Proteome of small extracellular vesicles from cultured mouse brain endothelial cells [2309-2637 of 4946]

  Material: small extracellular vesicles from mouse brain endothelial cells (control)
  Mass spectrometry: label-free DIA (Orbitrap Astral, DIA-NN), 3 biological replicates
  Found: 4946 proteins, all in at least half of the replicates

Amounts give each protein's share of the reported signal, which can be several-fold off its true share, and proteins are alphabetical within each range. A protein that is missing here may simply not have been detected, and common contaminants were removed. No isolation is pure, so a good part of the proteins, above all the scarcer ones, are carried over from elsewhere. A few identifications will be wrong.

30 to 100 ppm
Aak1 [Q3UHJ0]; Aasdhppt [Q9CQF6]; Abca7 [Q91V24]; Abcd4 [O89016]; Abcg2 [Q7TMS5]; Ace [P09470]; Acot9 [Q9R0X4]; Add1 [Q9QYC0].
Add3 [Q9QYB5]; Aifm1 [Q9Z0X1]; Akr1c14 [Q91WT7]; Anpep [P97449]; Antxr2 [Q6DFX2]; Ap5b1 [Q3TAP4]; Ap5s1 [Q9D742]; Apmap [Q9D7N9].
Appl1 [Q8K3H0]; Arhgap6 [O54834]; Arhgef12 [Q8R4H2]; Arhgef15 [Q5FWH6]; Arl1 [P61211]; Arl6ip5 [Q8R5J9]; Arpc1a [Q9R0Q6]; Atp2b2 [Q9R0K7].
Atp6v1f [Q9D1K2]; Atr [Q9JKK8]; Atrn [Q9WU60]; Atxn2l [Q7TQH0]; B3gat3 [P58158]; Bax [Q07813]; Baz1b [Q9Z277]; Btaf1 [E9QAE3].
Btf3 [Q64152]; Bzw1 [Q9CQC6]; C2cd5 [Q7TPS5]; Camk1 [Q91YS8]; Casp12 [O08736]; Casp3 [P70677]; Casp8 [O89110]; Cbr1 [P48758].
Ccdc22 [Q9JIG7]; Ccm2 [Q8K2Y9]; Ccn1 [P18406]; Cd276 [Q8VE98]; Cdc23 [Q8BGZ4]; Cers2 [Q924Z4]; Cfap20 [Q8BTU1]; Chek1 [O35280].
Chmp1a [Q921W0]; Chmp6 [P0C0A3]; Ciao2b [Q9D187]; Cib1 [Q9Z0F4]; Cip2a [Q8BWY9]; Cit [P49025]; Ckb [Q04447]; Clasp2 [Q8BRT1].
Clcn7 [O70496]; Cnn2 [Q08093]; Cnp [P16330]; Cog3 [Q8CI04]; Col11a1 [Q61245]; Commd2 [Q8BXC6]; Cops8 [Q8VBV7]; Crk [Q64010].
Crlf3 [Q9Z2L7]; Cryz [P47199]; Csad [Q9DBE0]; Cstf2 [Q8BIQ5]; Cstf2t [Q8C7E9]; Ctnnbip1 [Q9JJN6]; Ctr9 [Q62018]; Cyb5a [P56395].
Daam1 [Q8BPM0]; Dapk3 [O54784]; Dcp1a [Q91YD3]; Dctn3 [Q9Z0Y1]; Dcxr [Q91X52]; Ddi2 [A2ADY9]; Ddx19a [Q61655]; Ddx23 [D3Z0M9].
Dnajb6 [O54946]; Dnajc2 [P54103]; Dnm1 [P39053]; Dok1 [P97465]; Dop1b [Q3UHQ6]; Drg1 [P32233]; Eef1e1 [Q9D1M4]; Ehbp1l1 [Q99MS7].
Eif1a/Eif1ax [Q60872]; Eif2ak2 [Q03963]; Eif5 [P59325]; Eif5b [Q05D44]; Emc8 [O70378]; Emg1 [O35130]; Enpp4 [Q8BTJ4]; Epha4 [Q03137].
Erbin [Q80TH2]; Exoc8 [Q6PGF7]; Exosc7 [Q9D0M0]; Fam171a2 [A2A699]; Fbxo3 [Q9DC63]; Flt1 [P35969]; Fmnl3 [Q6ZPF4]; Frmd8 [Q3UFK8].
G3bp2 [P97379]; Galk2 [Q68FH4]; Galm [Q8K157]; Gdap2 [Q9DBL2]; Gfod1 [Q3UHD2]; Gipc1 [Q9Z0G0]; Gja1 [P23242]; Glmp [Q9JHJ3].
Glud1 [P26443]; Gmppb [Q8BTZ7]; Gng10 [Q9CXP8]; Golim4 [Q8BXA1]; Gpx1 [P11352]; Grhpr [Q91Z53]; Gsdmd [Q9D8T2]; Gulp1 [Q8K2A1].
Hars1 [Q61035]; Hars2 [Q99KK9]; Hat1 [Q8BY71]; Hk1 [P17710]; Hmox1 [P14901]; Hnrnpr [Q8VHM5]; Homer3 [Q99JP6]; Hps3 [Q91VB4].
Hspa12b [Q9CZJ2]; Iars2 [Q8BIJ6]; Idh3a [Q9D6R2]; Idh3b [Q91VA7]; Ifi211 [P0DOV1]; Ifit2 [Q64112]; Ifit3 [Q64345]; Igfbp6 [P47880].
Iigp1 [Q9QZ85]; Ilf2 [Q9CXY6]; Immt [Q8CAQ8]; Impa2 [Q91UZ5]; Ints1 [Q6P4S8]; Ints2 [Q80UK8]; Iqsec1 [Q8R0S2]; Kdm5c [P41230].
Kif23 [E9Q5G3]; Klrg2 [Q3UM83]; Ldlr [P35951]; Letm1 [Q9Z2I0]; Lgals3 [P16110]; Lilrb4a [Q64281]; Lin7c [O88952]; Lman1 [Q9D0F3].
Loxl4 [Q924C6]; Lrrc40 [Q9CRC8]; Lsm4 [Q9QXA5]; Luc7l2 [Q7TNC4]; Magoh/Magohb [P61327]; Map3k20 [Q9ESL4]; Mbd2 [Q9Z2E1]; Mdn1 [J3QMC5].
Me2 [Q99KE1]; Med30 [Q9CQI9]; Metap2 [O08663]; Mink1 [Q9JM52]; Mroh1 [E0CZ22]; Ms4a4d [Q99N05]; Mtarc2 [Q922Q1]; Mtco2 [P00405].
Mtor [Q9JLN9]; Naa16 [Q9DBB4]; Naxe [Q8K4Z3]; Nbeal2 [Q6ZQA0]; Ndfip1 [Q8R0W6]; Nedd1 [P33215]; Neu1 [O35657]; Nf1 [Q04690].
Nfkb2 [Q9WTK5]; Nhsl3 [A2A7S8]; Nolc1 [E9Q5C9]; Nt5c [Q9JM14]; Ntpcr [Q9CQA9]; Nub1 [P54729]; Nucb1 [Q02819]; Nucb2 [P81117].
Numbl [O08919]; Nup188 [Q6ZQH8]; Nvl [Q9DBY8]; Ogn [Q62000]; Osbpl2 [Q8BX94]; Osbpl3 [Q9DBS9]; Osgep [Q8BWU5]; Pank4 [Q80YV4].
Pbdc1 [Q9D0B6]; Pcyox1l [Q8C7K6]; Pdlim1 [O70400]; Pdlim5 [Q8CI51]; Peak1 [Q69Z38]; Pfdn4 [Q3UWL8]; Pgm3 [Q9CYR6]; Pik3cg [Q9JHG7].
Pin1 [Q9QUR7]; Pip4k2b [Q80XI4]; Pip4p2 [Q9CZX7]; Pip5k1a [P70182]; Pitpnb [P53811]; Pkhd1l1 [Q80ZA4]; Pkn2 [Q8BWW9]; Pla2g15 [Q8VEB4].
Plb1 [Q3TTY0]; Plekho1 [Q9JIY0]; Pmpcb [Q9CXT8]; Ppat [Q8CIH9]; Ppcs [Q8VDG5]; Ppfibp1 [Q8C8U0]; Ppm1f [Q8CGA0]; Ppp1r12a [Q9DBR7].
Ppp1r7 [Q3UM45]; Ppp6r2 [Q8R3Q2]; Prim1 [P20664]; Prkag1 [O54950]; Prkcb [P68404]; Prkcd [P28867]; Prmt5 [Q8CIG8]; Prrc1 [Q3UPH1].
Prrc2a [Q7TSC1]; Psg22 [Q810J1]; Psmb8 [P28063]; Pspc1 [Q8R326]; Psph [Q99LS3]; Pten [O08586]; Ptpn2 [Q06180]; Pum3 [Q8BKS9].
Purb [O35295]; Pygm [Q9WUB3]; Qtrt1 [Q9JMA2]; Rab11fip5 [Q8R361]; Rab12 [P35283]; Rab4b [Q91ZR1]; Rabgef1 [Q9JM13]; Rabggtb [P53612].
Rabif [Q91X96]; Racgap1 [Q9WVM1]; Raph1 [F2Z3U3]; Rbck1 [Q9WUB0]; Rbpj [P31266]; Rgl2 [Q61193]; Rgs12 [Q8CGE9]; Riox1 [Q9JJF3].
Riox2 [Q8CD15]; Rngtt [O55236]; Rpl22 [P67984]; Rpl30 [P62889]; Rpl35 [Q6ZWV7]; Rps17 [P63276]; Rps21 [Q9CQR2]; RTRAF [Q9CQE8].
Rufy3 [Q9D394]; Sae1 [Q9R1T2]; Sarnp [Q9D1J3]; Scarf1 [Q5ND28]; Sdf2l1 [Q9ESP1]; Sec22b [O08547]; Septin4 [P28661]; Serhl [Q9EPB5].
Sf3b6 [P59708]; Sgta [Q8BJU0]; Skp1 [Q9WTX5]; Slc4a1ap [E9PX68]; Smc3 [Q9CW03]; Smg8 [Q8VE18]; Snrpa [Q62189]; Snrpb/Snrpn [P27048].
Snrpd1 [P62315]; Snx4 [Q91YJ2]; Sorbs3 [Q9R1Z8]; Srpk2 [O54781]; Srsf5 [O35326]; Srsf6 [Q3TWW8]; Ssna1 [Q9JJ94]; Ssr4 [Q62186].
Stam [P70297]; Strip1 [Q8C079]; Strn [O55106]; Stx8 [O88983]; Synj1 [Q8CHC4]; Tacc2 [Q9JJG0]; Tbc1d10a [P58802]; Tbc1d8b [A3KGB4].
Tbk1 [Q9WUN2]; Tecpr1 [Q80VP0]; Tfr2 [Q9JKX3]; Tia1 [P52912]; Tie1 [Q06806]; Tm9sf3 [Q9ET30]; Tmem33 [Q9CR67]; Tnfrsf26 [P83626].
Tns1 [E9Q0S6]; Tns3 [Q5SSZ5]; Top1 [Q04750]; Tor1a [Q9ER39]; Trappc10 [Q3TLI0]; Trim25 [Q61510]; Tubb2a [Q7TMM9]; Twf2 [Q9Z0P5].
Uba5 [Q8VE47]; Ubap2l [Q80X50]; Ube2k [P61087]; Ube2z [Q3UE37]; Ube4b [Q9ES00]; Ubl4a [P21126]; Ubr2 [Q6WKZ8]; Uevld [Q3U1V6].
Ufm1 [P61961]; Ulk3 [Q3U3Q1]; Vps4a [Q8VEJ9]; Vps52 [Q8C754]; Washc1 [Q8VDD8]; Washc2 [Q6PGL7]; Wdr12 [Q9JJA4]; Wdr43 [Q6ZQL4].
Wdr5 [P61965]; Wdr81 [Q5ND34]; Wipi2 [Q80W47]; Xpo4 [Q9ESJ0]; Xpo5 [Q924C1]; Xylt1 [Q811B1]; Yap1 [P46938]; Zfand2a [Q9JII7].
Zwilch [Q8R060].